Trypanosoma cruzi 60S ribosomal protein L5, putative (Tc00.1047053509671.80)

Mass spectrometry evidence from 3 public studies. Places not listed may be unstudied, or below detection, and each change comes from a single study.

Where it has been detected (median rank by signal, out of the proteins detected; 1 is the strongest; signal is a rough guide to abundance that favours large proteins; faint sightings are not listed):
- amastigotes	#60 of 4700 (1 study)
- cultured cells	#53 of 1900 (1 study)
- cultured cells	#80 of 2600 (2 studies, 77 to 84)
- trypomastigotes	#120 of 3400 (1 study)
- epimastigotes	#300 of 7500 (1 study)
- cultured cells (Trypanosoma cruzi with Rattus norvegicus)	#860 of 3100 (1 study)

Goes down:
- Trypanosoma cruzi Sylvio X10 metacyclic trypomastigotes purified from culture vs Trypanosoma cruzi Sylvio X10 epimastigotes from axenic culture; metacyclic trypomastigotes vs epimastigotes: 7.7-fold (n=4)
- Trypanosoma cruzi Sylvio X10 amastigotes purified from infected H9-C2 cardiomyocyte cultures vs Trypanosoma cruzi Sylvio X10 epimastigotes from axenic culture; amastigotes vs epimastigotes: 6.4-fold (n=4)
- Trypanosoma cruzi Sylvio X10 cell culture-derived trypomastigotes from infected H9-C2 cardiomyocyte cultures vs Trypanosoma cruzi Sylvio X10 epimastigotes from axenic culture; cell-derived trypomastigotes vs epimastigotes: 1.9-fold (n=4)